== Phenolic compounds in young versus old leaves of pear (Pyrus communis) ==

Leaves of two developmental stages, young and old, were sampled from European pear trees in a germplasm collection. Their phenolics were quantified by targeted LC-MS/MS. Chlorogenic acid and its positional isomers neo- and cryptochlorogenic acid are caffeoylquinic acids formed in the phenylpropanoid pathway.

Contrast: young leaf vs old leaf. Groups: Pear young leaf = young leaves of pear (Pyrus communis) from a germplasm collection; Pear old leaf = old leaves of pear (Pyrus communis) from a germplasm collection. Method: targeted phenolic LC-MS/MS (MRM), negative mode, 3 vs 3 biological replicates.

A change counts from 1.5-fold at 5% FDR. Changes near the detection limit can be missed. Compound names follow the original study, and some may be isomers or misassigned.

Of 10 compounds tested, 1 was higher and 3 lower in “Pear young leaf” than in “Pear old leaf”.

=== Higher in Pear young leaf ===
- Catechin — 1.7-fold, 3/3 agree, q=0.0003

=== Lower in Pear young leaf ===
- Cryptochlorogenic acid — 24-fold, 3/3 agree, q=2e-06
- Neochlorogenic acid — 7.2-fold, 3/3 agree, q=2e-06
- Epicatechin — 1.7-fold, 3/3 agree, q=0.0002

The clearest differences are in the minor caffeoylquinic acid isomers: cryptochlorogenic and neochlorogenic acid are much lower in young leaves. Catechin is modestly higher and epicatechin modestly lower in young leaves.